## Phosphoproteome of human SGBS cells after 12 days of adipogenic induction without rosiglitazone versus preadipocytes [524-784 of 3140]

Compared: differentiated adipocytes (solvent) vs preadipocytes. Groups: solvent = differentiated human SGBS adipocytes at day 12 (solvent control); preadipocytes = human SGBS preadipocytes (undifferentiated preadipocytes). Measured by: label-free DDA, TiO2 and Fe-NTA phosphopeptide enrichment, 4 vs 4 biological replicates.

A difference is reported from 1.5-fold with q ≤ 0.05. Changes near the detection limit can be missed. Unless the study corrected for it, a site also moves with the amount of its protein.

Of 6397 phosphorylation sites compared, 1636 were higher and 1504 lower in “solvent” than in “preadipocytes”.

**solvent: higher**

| Gene name | Residue | Accession | Protein | Fold change | Consistent replicates | q |
| --- | --- | --- | --- | --- | --- | --- |
| CTNNA1 | T645 | P35221 | Catenin alpha-1 | 8.8x | 4/4 | 0.0003 |
| ATAD1 | S322 | Q8NBU5 | Outer mitochondrial transmembrane helix translocase | 8.8x | 4/4 | 5e-05 |
| CAVIN2 | S203 | O95810 | Caveolae-associated protein 2 | 8.8x | 4/4 | 0.0006 |
| CAVIN2 | S204 | O95810 | Caveolae-associated protein 2 | 8.8x | 4/4 | 0.0006 |
| MAP1B | S541 | P46821 | Microtubule-associated protein 1B | 8.8x | 4/4 | 0.0002 |
| LMOD1 | S512 | P29536 | Leiomodin-1 | 8.7x | 4/4 | 0.001 |
| CDR2 | S145 | Q01850 | Cerebellar degeneration-related protein 2 | 8.6x | 4/4 | 0.005 |
| DPYSL2 | S540 | Q16555 | Dihydropyrimidinase-related protein 2 | 8.6x | 4/4 | 0.005 |
| PRKD1 | S208 | Q15139 | Serine/threonine-protein kinase D1 | 8.6x | 4/4 | 0.0001 |
| BAZ1B | S166 and/or S167 | Q9UIG0 | Tyrosine-protein kinase BAZ1B | 8.5x | 4/4 | 0.0002 |
| MAP1B | T1864 | P46821 | Microtubule-associated protein 1B | 8.5x | 4/4 | 0.0002 |
| IRS2 | S1149 | Q9Y4H2 | Insulin receptor substrate 2 | 8.5x | 4/4 | 0.0002 |
| PRUNE2 | S699 | Q8WUY3 | Protein prune homolog 2 | 8.5x | 4/4 | 0.0001 |
| AHNAK | S332 | Q09666 | Neuroblast differentiation-associated protein AHNAK | 8.3x | 4/4 | 0.007 |
| DAAM2 | S656 and/or T657 | Q86T65 | Disheveled-associated activator of morphogenesis 2 | 8.2x | 4/4 | 6e-05 |
| LMOD1 | S12 | P29536 | Leiomodin-1 | 8.2x | 4/4 | 0.003 |
| EPB41L1 | S437 | Q9H4G0 | Band 4.1-like protein 1 | 8.2x | 4/4 | 8e-05 |
| KIF21A | S853 | Q7Z4S6 | Kinesin-like protein KIF21A | 8.1x | 4/4 | 0.0007 |
| LTBP2 | S1395 | Q14767 | Latent-transforming growth factor beta-binding protein 2 | 8.1x | 4/4 | 0.0004 |
| CAVIN2 | S218 | O95810 | Caveolae-associated protein 2 | 8x | 4/4 | 0.0009 |
| SLC9A1 | S785 | P19634 | Sodium/hydrogen exchanger 1 | 8x | 4/4 | 4e-06 |
| RRP1B | S458 | Q14684 | Ribosomal RNA processing protein 1 homolog B | 8x | 4/4 | 5e-05 |
| KIF21A | S854 | Q7Z4S6 | Kinesin-like protein KIF21A | 8x | 4/4 | 0.0006 |
| ATG9A | S828 | Q7Z3C6 | Autophagy-related protein 9A | 7.9x | 4/4 | 0.002 |
| PDS5B | S1177 | Q9NTI5 | Sister chromatid cohesion protein PDS5 homolog B | 7.9x | 4/4 | 0.0007 |
| NFIA | S300 | Q12857 | Nuclear factor 1 A-type | 7.9x | 4/4 | 0.0002 |
| DEPTOR | S280 | Q8TB45 | DEP domain-containing mTOR-interacting protein | 7.9x | 4/4 | 0.004 |
| PTK2B | S375 | Q14289 | Protein-tyrosine kinase 2-beta | 7.9x | 4/4 | 0.001 |
| EMD | S49 | P50402 | Emerin | 7.8x | 4/4 | 0.0003 |
| SPAST | S245 | Q9UBP0 | Spastin | 7.7x | 4/4 | 0.002 |
| MAP4 | S822 | P27816 | Microtubule-associated protein 4 | 7.7x | 4/4 | 0.005 |
| SPTBN1 | S2319 | Q01082 | Spectrin beta chain, non-erythrocytic 1 | 7.7x | 4/4 | 0.0007 |
| SLC9A1 | S787 | P19634 | Sodium/hydrogen exchanger 1 | 7.7x | 4/4 | 0.0003 |
| ESYT1 | S820 | Q9BSJ8 | Extended synaptotagmin-1 | 7.7x | 4/4 | 0.0009 |
| SLC9A1 | S697 | P19634 | Sodium/hydrogen exchanger 1 | 7.7x | 4/4 | 0.001 |
| MAP1B | S1254 | P46821 | Microtubule-associated protein 1B | 7.6x | 4/4 | 2e-05 |
| ROBO1 | T1240 | Q9Y6N7 | Roundabout homolog 1 | 7.6x | 4/4 | 0.008 |
| PPP1R14A | S134 | Q96A00 | Protein phosphatase 1 regulatory subunit 14A | 7.6x | 4/4 | 0.001 |
| CAV2 | S23 | P51636 | Caveolin-2 | 7.6x | 4/4 | 0.003 |
| IRAG1 | S386 | Q9Y6F6 | Inositol 1,4,5-triphosphate receptor associated 1 | 7.5x | 4/4 | 0.0003 |
| HBS1L | T231 | Q9Y450 | HBS1-like protein | 7.5x | 4/4 | 0.01 |
| SLC9A1 | S788 | P19634 | Sodium/hydrogen exchanger 1 | 7.5x | 4/4 | 4e-06 |
| SVIL | S245 | O95425 | Supervillin | 7.5x | 4/4 | 2e-05 |
| CAVIN1 | S379 | Q6NZI2 | Caveolae-associated protein 1 | 7.5x | 4/4 | 0.007 |
| SYNE1 | S8305 | Q8NF91 | Nesprin-1 | 7.4x | 4/4 | 0.0002 |
| AKAP12 | T597 | Q02952 | A-kinase anchor protein 12 | 7.4x | 4/4 | 0.02 |
| PGRMC2 | T211 | O15173 | Membrane-associated progesterone receptor component 2 | 7.4x | 4/4 | 9e-05 |
| SNTB1 | S87 | Q13884 | Beta-1-syntrophin | 7.4x | 4/4 | 0.0001 |
| PPP1R14A | S136 | Q96A00 | Protein phosphatase 1 regulatory subunit 14A | 7.4x | 4/4 | 0.0004 |
| LMOD1 | S508 | P29536 | Leiomodin-1 | 7.4x | 4/4 | 0.0009 |
| LTBP2 | S506 | Q14767 | Latent-transforming growth factor beta-binding protein 2 | 7.4x | 4/4 | 0.001 |
| AKAP12 | S253 | Q02952 | A-kinase anchor protein 12 | 7.4x | 4/4 | 0.004 |
| MAP1B | T2034 | P46821 | Microtubule-associated protein 1B | 7.3x | 4/4 | 2e-05 |
| SCARF2 | S742 | Q96GP6 | Scavenger receptor class F member 2 | 7.3x | 4/4 | 0.0001 |
| PTDSS1 | S417 | P48651 | Phosphatidylserine synthase 1 | 7.3x | 4/4 | 0.003 |
| RRAS2 | S186 | P62070 | Ras-related protein R-Ras2 | 7.2x | 4/4 | 2e-05 |
| FUNDC2 | S151 | Q9BWH2 | FUN14 domain-containing protein 2 | 7.2x | 4/4 | 0.005 |
| TRIP12 | S1317 and/or S1322 | Q14669 | E3 ubiquitin-protein ligase TRIP12 | 7.2x | 4/4 | 0.01 |
| DPYSL2 | S522 | Q16555 | Dihydropyrimidinase-related protein 2 | 7.1x | 4/4 | 0.02 |
| MAP1B | S1252 | P46821 | Microtubule-associated protein 1B | 7.1x | 4/4 | 1e-05 |
| PRICKLE2 | S806 | Q7Z3G6 | Prickle-like protein 2 | 7.1x | 4/4 | 5e-05 |
| SYNPO2 | S675 | Q9UMS6 | Synaptopodin-2 | 7.1x | 4/4 | 0.0002 |
| STT3B | S499 | Q8TCJ2 | Dolichyl-diphosphooligosaccharide--protein glycosyltransferase subunit STT3B | 7.1x | 4/4 | 0.02 |
| ASAP3 | S286 | Q8TDY4 | Arf-GAP with SH3 domain, ANK repeat and PH domain-containing protein 3 | 7x | 4/4 | 0.03 |
| SNX1 | S39 | Q13596 | Sorting nexin-1 | 7x | 4/4 | 2e-05 |
| CCNY | S100 | Q8ND76 | Cyclin-Y | 7x | 4/4 | 0.02 |

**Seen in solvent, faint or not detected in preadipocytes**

| Symbol | Residue | Protein id | Protein | Replicates detected |
| --- | --- | --- | --- | --- |
| MYO18A | S728 | Q92614 | Unconventional myosin-XVIIIa | 4/4 |
| CRTC1 | S153 | Q6UUV9 | CREB-regulated transcription coactivator 1 | 4/4 |
| SLC26A2 | S12 and/or S16 | P50443 | Sulfate transporter | 4/4 |
| BCR | S215 | P11274 | Breakpoint cluster region protein | 4/4 |
| PKD2 | S166 | Q13563 | Polycystin-2 | 4/4 |
| NEK1 | S837 | Q96PY6 | Serine/threonine-protein kinase Nek1 | 4/4 |
| CAMK2D | S315 | Q13557 | Calcium/calmodulin-dependent protein kinase type II subunit delta | 4/4 |
| PLCL1 | T556 | Q15111 | Inactive phospholipase C-like protein 1 | 4/4 |
| ABLIM3 | S282 | O94929 | Actin-binding LIM protein 3 | 4/4 |
| FAM171B | S809 | Q6P995 | Protein FAM171B | 4/4 |
| GAS2L3 | S19 | Q86XJ1 | GAS2-like protein 3 | 4/4 |
| PTPN13 | S1316 | Q12923 | Tyrosine-protein phosphatase non-receptor type 13 | 4/4 |
| MORC2 | S856 | Q9Y6X9 | ATPase MORC2 | 4/4 |
| HACE1 | S385 | Q8IYU2 | E3 ubiquitin-protein ligase HACE1 | 4/4 |
| OXSR1 | T331 | O95747 | Serine/threonine-protein kinase OSR1 | 4/4 |
| SYDE1 | S51 and/or S66 | Q6ZW31 | Rho GTPase-activating protein SYDE1 | 4/4 |
| PLCL1 | S1070 | Q15111 | Inactive phospholipase C-like protein 1 | 4/4 |
| TMEM94 | S457 | Q12767 | Transmembrane protein 94 | 4/4 |
| DOCK11 | S1237 | Q5JSL3 | Dedicator of cytokinesis protein 11 | 4/4 |
| YES1 | S40 | P07947 | Tyrosine-protein kinase Yes | 4/4 |
| MTSS2 | S456 | Q765P7 | Protein MTSS 2 | 4/4 |
| TNS2 | S941 | Q63HR2 | Tensin-2 | 4/4 |
| TUBA1A | T334 | Q71U36 | Tubulin alpha-1A chain | 4/4 |
| PRKAA1 | T490 | Q13131 | 5'-AMP-activated protein kinase catalytic subunit alpha-1 | 4/4 |
| SLC1A4 | S507 | P43007 | Neutral amino acid transporter A | 4/4 |
| ZDHHC5 | S684 | Q9C0B5 | Palmitoyltransferase ZDHHC5 | 4/4 |
| ABCA1 | S1296 | O95477 | Phospholipid-transporting ATPase ABCA1 | 4/4 |
| BCR | S461 | P11274 | Breakpoint cluster region protein | 4/4 |
| SPTBN1 | S2307 and/or S2316 and/or T2317 | Q01082 | Spectrin beta chain, non-erythrocytic 1 | 4/4 |
| RALGAPA1 | S861 | Q6GYQ0 | Ral GTPase-activating protein subunit alpha-1 | 4/4 |
| KIF13B | S1410 | Q9NQT8 | Kinesin-like protein KIF13B | 4/4 |
| CLMN | S923 | Q96JQ2 | Calmin | 4/4 |
| EFR3A | S220 | Q14156 | Protein EFR3 homolog A | 4/4 |
| EPS15L1 | S793 | Q9UBC2 | Epidermal growth factor receptor substrate 15-like 1 | 4/4 |
| MYADM | T15 | Q96S97 | Myeloid-associated differentiation marker | 4/4 |
| ZEB2 | S1122 | O60315 | Zinc finger E-box-binding homeobox 2 | 4/4 |
| ABCC4 | T648 | O15439 | ATP-binding cassette sub-family C member 4 | 4/4 |
| MIA2 | S1125 and/or S1130 | Q96PC5 | Melanoma inhibitory activity protein 2 | 4/4 |
| EIF4B | T412 | P23588 | Eukaryotic translation initiation factor 4B | 4/4 |
| HMGCR | S872 | P04035 | 3-hydroxy-3-methylglutaryl-coenzyme A reductase | 4/4 |
| SASH1 | S137 | O94885 | SAM and SH3 domain-containing protein 1 | 4/4 |
| BCAS3 | S850 | Q9H6U6 | BCAS3 microtubule associated cell migration factor | 4/4 |
| SON | S1948 | P18583 | Protein SON | 4/4 |
| ARHGAP29 | S559 | Q52LW3 | Rho GTPase-activating protein 29 | 4/4 |
| RGCC | S87 | Q9H4X1 | Regulator of cell cycle RGCC | 4/4 |
| CCDC85A | S300 | Q96PX6 | Coiled-coil domain-containing protein 85A | 4/4 |
| MVD | S107 | P53602 | Diphosphomevalonate decarboxylase | 4/4 |
| PLEC | T4363 and/or S4365 and/or T4367 | Q15149 | Plectin | 4/4 |
| MYO6 | T405 | Q9UM54 | Unconventional myosin-VI | 4/4 |
| WASHC2A | S909 | Q641Q2 | WASH complex subunit 2A | 4/4 |
| PPP2R5C | S497 | Q13362 | Serine/threonine-protein phosphatase 2A 56 kDa regulatory subunit gamma isoform | 4/4 |
| EIF2S2 | T31 | P20042 | Eukaryotic translation initiation factor 2 subunit 2 | 4/4 |
| PEAK1 | T759 | Q9H792 | Inactive tyrosine-protein kinase PEAK1 | 4/4 |
| SEPTIN4 | S325 | O43236 | Septin-4 | 4/4 |
| PALM | S116 | O75781 | Paralemmin-1 | 4/4 |
| ALAD | S215 | P13716 | Delta-aminolevulinic acid dehydratase | 4/4 |
| RASAL2 | S758 | Q9UJF2 | Ras GTPase-activating protein nGAP | 4/4 |
| TACC2 | S2072 and/or S2075 | O95359 | Transforming acidic coiled-coil-containing protein 2 | 4/4 |
| FAT4 | S4702 | Q6V0I7 | Protocadherin Fat 4 | 4/4 |
| CAMSAP2 | S1268 | Q08AD1 | Calmodulin-regulated spectrin-associated protein 2 | 4/4 |
| TXNL1 | S113 | O43396 | Thioredoxin-like protein 1 | 4/4 |
| LIPE | S897 | Q05469 | Hormone-sensitive lipase | 4/4 |
| BCAS3 | S823 | Q9H6U6 | BCAS3 microtubule associated cell migration factor | 4/4 |
| SLC44A1 | S644 | Q8WWI5 | Choline transporter-like protein 1 | 4/4 |
| MACROH2A1 | S170 | O75367 | Core histone macro-H2A.1 | 4/4 |

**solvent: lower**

| Symbol | Residue | Protein id | Name | Fold change | Consistent replicates | q |
| --- | --- | --- | --- | --- | --- | --- |
| RALY | T298 | Q9UKM9 | RNA-binding protein Raly | 18x | 3/3 | 0.0002 |
| GIGYF2 | S30 | Q6Y7W6 | GRB10-interacting GYF protein 2 | 18x | 4/4 | 0.01 |
| DAB2 | S401 | P98082 | Disabled homolog 2 | 18x | 4/4 | 4e-06 |
| SH3GL1 | S288 | Q99961 | Endophilin-A2 | 18x | 4/4 | 0.0005 |
| BPTF | S216 | Q12830 | Nucleosome-remodeling factor subunit BPTF | 18x | 4/4 | 0.0005 |
| TLN1 | S2040 | Q9Y490 | Talin-1 | 18x | 4/4 | 1e-05 |
| SRRM2 | S2581 | Q9UQ35 | Serine/arginine repetitive matrix protein 2 | 17x | 4/4 | 7e-06 |
| ZC3H18 | S532 | Q86VM9 | Zinc finger CCCH domain-containing protein 18 | 17x | 3/3 | 0.0003 |
| TNS1 | S1375 | Q9HBL0 | Tensin-1 | 17x | 4/4 | 5e-06 |
| GPN1 | S314 | Q9HCN4 | GPN-loop GTPase 1 | 16x | 4/4 | 0.02 |
| DENND5A | S851 | Q6IQ26 | DENN domain-containing protein 5A | 16x | 4/4 | 0.0003 |
| ARHGAP35 | S1150 | Q9NRY4 | Rho GTPase-activating protein 35 | 16x | 4/4 | 4e-05 |
| ZFP36L1 | S92 | Q07352 | mRNA decay activator protein ZFP36L1 | 16x | 3/3 | 0.0002 |
| BCL3 | S374 | P20749 | B-cell lymphoma 3 protein | 16x | 2/2 | 0.003 |
| IWS1 | S287 and/or S289 | Q96ST2 | Protein IWS1 homolog | 16x | 4/4 | 0.0009 |
| ATXN2L | S559 | Q8WWM7 | Ataxin-2-like protein | 16x | 4/4 | 3e-05 |
| AKT1 | S129 | P31749 | RAC-alpha serine/threonine-protein kinase | 16x | 4/4 | 2e-05 |
| NPM1 | S70 | P06748 | Nucleophosmin | 16x | 4/4 | 0.0005 |
| SH3PXD2A | S1038 | Q5TCZ1 | SH3 and PX domain-containing protein 2A | 16x | 3/3 | 0.001 |
| SORBS2 | S302 | O94875 | Sorbin and SH3 domain-containing protein 2 | 16x | 4/4 | 2e-05 |
| NDRG1 | S332 | Q92597 | Protein NDRG1 | 16x | 3/3 | 0.02 |
| NUFIP2 | S572 | Q7Z417 | FMR1-interacting protein NUFIP2 | 15x | 4/4 | 0.03 |
| EEF2 | T59 | P13639 | Elongation factor 2 | 15x | 4/4 | 0.0007 |
| ARHGEF12 | T736 | Q9NZN5 | Rho guanine nucleotide exchange factor 12 | 15x | 4/4 | 0.0006 |
| PLEC | S4620 | Q15149 | Plectin | 15x | 4/4 | 4e-06 |
| HNRNPC | S253 | P07910 | Heterogeneous nuclear ribonucleoproteins C1/C2 | 15x | 4/4 | 0.0004 |
| FBLN2 | S277 | P98095 | Fibulin-2 | 15x | 2/2 | 0.02 |
| CRK | S41 | P46108 | Adapter molecule crk | 15x | 4/4 | 0.02 |
| STARD3NL | S39 | O95772 | STARD3 N-terminal-like protein | 15x | 3/3 | 0.003 |
| SRRM2 | S2272 | Q9UQ35 | Serine/arginine repetitive matrix protein 2 | 15x | 2/2 | 0.02 |
| SPECC1L | S868 | Q69YQ0 | Cytospin-A | 15x | 3/3 | 0.0006 |
| CTNNB1 | S552 | P35222 | Catenin beta-1 | 15x | 4/4 | 0.0002 |
| HNRNPC | S299 | P07910 | Heterogeneous nuclear ribonucleoproteins C1/C2 | 15x | 4/4 | 0.04 |
| PPME1 | S243 | Q9Y570 | Protein phosphatase methylesterase 1 | 15x | 2/2 | 0.0007 |
| CCDC6 | S419 | Q16204 | Coiled-coil domain-containing protein 6 | 15x | 4/4 | 0.0002 |
| SSH1 | S897 | Q8WYL5 | Protein phosphatase Slingshot homolog 1 | 15x | 3/3 | 0.02 |
| CAP2 | S312 | P40123 | Adenylyl cyclase-associated protein 2 | 14x | 3/3 | 9e-05 |
| PML | T867 | P29590 | Protein PML | 14x | 2/2 | 0.0003 |
| MCM2 | S27 | P49736 | DNA replication licensing factor MCM2 | 14x | 4/4 | 5e-05 |
| CARHSP1 | S52 | Q9Y2V2 | Calcium-regulated heat-stable protein 1 | 14x | 4/4 | 1e-05 |
| SRRM1 | T581 and/or S583 | Q8IYB3 | Serine/arginine repetitive matrix protein 1 | 14x | 4/4 | 0.0001 |
| HNRNPC | S260 | P07910 | Heterogeneous nuclear ribonucleoproteins C1/C2 | 14x | 4/4 | 0.0004 |
| IMPDH2 | S160 | P12268 | Inosine-5'-monophosphate dehydrogenase 2 | 14x | 2/2 | 0.0007 |
| TRA2A | S236 | Q13595 | Transformer-2 protein homolog alpha | 14x | 4/4 | 0.004 |
| HTATSF1 | S624 | O43719 | 17S U2 SnRNP complex component HTATSF1 | 14x | 2/2 | 0.003 |
| EIF3A | S882 | Q14152 | Eukaryotic translation initiation factor 3 subunit A | 14x | 4/4 | 2e-05 |
| SRRM1 | S391 | Q8IYB3 | Serine/arginine repetitive matrix protein 1 | 14x | 4/4 | 0.0006 |
| SAFB2 | S207 | Q14151 | Scaffold attachment factor B2 | 14x | 4/4 | 0.03 |
| SRRM1 | T572 and/or T574 | Q8IYB3 | Serine/arginine repetitive matrix protein 1 | 14x | 4/4 | 0.001 |
| PUM2 | S587 | Q8TB72 | Pumilio homolog 2 | 13x | 4/4 | 0.0003 |
| TOM1 | S355 | O60784 | Target of Myb1 membrane trafficking protein | 13x | 2/2 | 0.0001 |
| MPHOSPH8 | S85 | Q99549 | M-phase phosphoprotein 8 | 13x | 4/4 | 0.04 |
| SRRM2 | S332 | Q9UQ35 | Serine/arginine repetitive matrix protein 2 | 13x | 2/2 | 0.001 |
| VIM | S56 | P08670 | Vimentin | 13x | 4/4 | 3e-06 |
| RRAGC | T96 | Q9HB90 | Ras-related GTP-binding protein C | 13x | 4/4 | 4e-06 |
| RBM39 | S97 | Q14498 | RNA-binding protein 39 | 13x | 4/4 | 6e-06 |
| PPP1R13L | S526 | Q8WUF5 | RelA-associated inhibitor | 13x | 4/4 | 0.0003 |
| SRRM1 | S740 | Q8IYB3 | Serine/arginine repetitive matrix protein 1 | 13x | 2/2 | 0.002 |
| PDLIM4 | S135 | P50479 | PDZ and LIM domain protein 4 | 13x | 4/4 | 0.0009 |
| LRCH3 | S415 | Q96II8 | DISP complex protein LRCH3 | 13x | 4/4 | 7e-05 |
| MARCKS | S46 | P29966 | Myristoylated alanine-rich C-kinase substrate | 13x | 4/4 | 0.0003 |
| FAM171A1 | S356 and/or S358 | Q5VUB5 | Protein FAM171A1 | 13x | 4/4 | 0.04 |
| VIM | S55 | P08670 | Vimentin | 13x | 4/4 | 2e-06 |
| IGFBP3 | S204 | P17936 | Insulin-like growth factor-binding protein 3 | 12x | 4/4 | 9e-05 |
| CEP170B | S1135 | Q9Y4F5 | Centrosomal protein of 170 kDa protein B | 12x | 2/2 | 0.003 |

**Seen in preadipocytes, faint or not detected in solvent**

| Gene | Residue | Accession | Protein name | Replicates detected |
| --- | --- | --- | --- | --- |
| TGFB1I1 | S418 | O43294 | Transforming growth factor beta-1-induced transcript 1 protein | 4/4 |
| GPATCH8 | S1033 and/or S1035 | Q9UKJ3 | G patch domain-containing protein 8 | 4/4 |
| FASN | S207 | P49327 | Fatty acid synthase | 4/4 |
| USP16 | S415 | Q9Y5T5 | Ubiquitin carboxyl-terminal hydrolase 16 | 4/4 |
| DLG5 | S1209 | Q8TDM6 | Disks large homolog 5 | 4/4 |
| PCDH7 | S974 | O60245 | Protocadherin-7 | 4/4 |
| NHSL1 | S1089 | Q5SYE7 | NHS-like protein 1 | 4/4 |
| SPATS2L | S135 | Q9NUQ6 | SPATS2-like protein | 4/4 |
| PPP1R12A | T408 | O14974 | Protein phosphatase 1 regulatory subunit 12A | 4/4 |
| MYO1C | S864 | O00159 | Unconventional myosin-Ic | 4/4 |
| FOXP1 | S83 | Q9H334 | Forkhead box protein P1 | 4/4 |
| SPATS2L | S531 | Q9NUQ6 | SPATS2-like protein | 4/4 |
| IL6 | S80 | P05231 | Interleukin-6 | 4/4 |
| FAM83H | S1003 | Q6ZRV2 | Protein FAM83H | 4/4 |
| NUCKS1 | T202 | Q9H1E3 | Nuclear ubiquitous casein and cyclin-dependent kinase substrate 1 | 4/4 |
| SH3PXD2A | S1017 | Q5TCZ1 | SH3 and PX domain-containing protein 2A | 4/4 |
| CAMKK1 | S52 | Q8N5S9 | Calcium/calmodulin-dependent protein kinase kinase 1 | 4/4 |
| KIF1B | S1454 | O60333 | Kinesin-like protein KIF1B | 4/4 |
| NASP | S244 | P49321 | Nuclear autoantigenic sperm protein | 4/4 |
| MYLK | S1760 | Q15746 | Myosin light chain kinase, smooth muscle | 4/4 |
| SH3PXD2A | S1016 | Q5TCZ1 | SH3 and PX domain-containing protein 2A | 4/4 |
| UBE2O | S401 | Q9C0C9 | (E3-independent) E2 ubiquitin-conjugating enzyme | 4/4 |
| SH3PXD2A | S639 | Q5TCZ1 | SH3 and PX domain-containing protein 2A | 4/4 |
| TSC22D2 | S205 | O75157 | TSC22 domain family protein 2 | 4/4 |
| IQGAP1 | S330 | P46940 | Ras GTPase-activating-like protein IQGAP1 | 4/4 |
| NUP153 | S516 | P49790 | Nuclear pore complex protein Nup153 | 4/4 |
| ACACA | S80 | Q13085 | Acetyl-CoA carboxylase 1 | 4/4 |
| ALKBH5 | S64 and/or S69 | Q6P6C2 | RNA demethylase ALKBH5 | 4/4 |
| RANBP2 | S1509 | P49792 | E3 SUMO-protein ligase RanBP2 | 4/4 |
| LUC7L | S363 | Q9NQ29 | Putative RNA-binding protein Luc7-like 1 | 4/4 |
| PHRF1 | S867 | Q9P1Y6 | PHD and RING finger domain-containing protein 1 | 4/4 |
| NUP98 | S612 | P52948 | Nuclear pore complex protein Nup98-Nup96 | 4/4 |
| ATP8A2 | S23 | Q9NTI2 | Phospholipid-transporting ATPase IB | 4/4 |
| G3BP2 | S141 and/or S149 | Q9UN86 | Ras GTPase-activating protein-binding protein 2 | 4/4 |
| PRRC2A | T782 | P48634 | Protein PRRC2A | 4/4 |
| CLASRP | S288 | Q8N2M8 | CLK4-associating serine/arginine rich protein | 4/4 |
| TCF12 | S559 | Q99081 | Transcription factor 12 | 4/4 |
| TBX3 | S707 | O15119 | T-box transcription factor TBX3 | 4/4 |
| PRRC2A | S457 | P48634 | Protein PRRC2A | 4/4 |
| TSC22D4 | T211 | Q9Y3Q8 | TSC22 domain family protein 4 | 4/4 |
| TPMT | S14 | P51580 | Thiopurine S-methyltransferase | 4/4 |
| RIPK1 | S320 | Q13546 | Receptor-interacting serine/threonine-protein kinase 1 | 4/4 |
| NCOR2 | S956 | Q9Y618 | Nuclear receptor corepressor 2 | 4/4 |
| MINK1 | S993 | Q8N4C8 | Misshapen-like kinase 1 | 4/4 |
| POLR1D | S104 | P0DPB5 | Protein POLR1D, isoform 2 | 4/4 |
| LARP7 | S299 | Q4G0J3 | La-related protein 7 | 4/4 |
| SUPT5H | S671 | O00267 | Transcription elongation factor SPT5 | 4/4 |
| DACT3 | S520 | Q96B18 | Dapper homolog 3 | 4/4 |
| DBNL | S275 | Q9UJU6 | Drebrin-like protein | 4/4 |
| ATN1 | S645 | P54259 | Atrophin-1 | 4/4 |
| PLEKHG2 | T466 | Q9H7P9 | Pleckstrin homology domain-containing family G member 2 | 4/4 |
| ERF | S185 | P50548 | ETS domain-containing transcription factor ERF | 4/4 |
| MED1 | T1440 | Q15648 | Mediator of RNA polymerase II transcription subunit 1 | 4/4 |
| CHAF1B | S409 | Q13112 | Chromatin assembly factor 1 subunit B | 4/4 |
| ARHGAP32 | S892 | A7KAX9 | Rho GTPase-activating protein 32 | 4/4 |
| ARHGEF17 | S79 | Q96PE2 | Rho guanine nucleotide exchange factor 17 | 4/4 |
| ARHGDIA | S34 | P52565 | Rho GDP-dissociation inhibitor 1 | 4/4 |
| JCAD | S901 | Q9P266 | Junctional cadherin 5-associated protein | 4/4 |
| SUFU | S301 | Q9UMX1 | Suppressor of fused homolog | 4/4 |
| DOCK10 | S1292 and/or S1295 | Q96BY6 | Dedicator of cytokinesis protein 10 | 4/4 |
| PPFIA1 | T761 | Q13136 | Liprin-alpha-1 | 4/4 |
| YAP1 | S381 | P46937 | Transcriptional coactivator YAP1 | 4/4 |
| TOPORS | S585 | Q9NS56 | E3 ubiquitin-protein ligase Topors | 4/4 |
| CCDC9 | T389 and/or S390 | Q9Y3X0 | Coiled-coil domain-containing protein 9 | 4/4 |
| STMN1 | S16 | P16949 | Stathmin | 4/4 |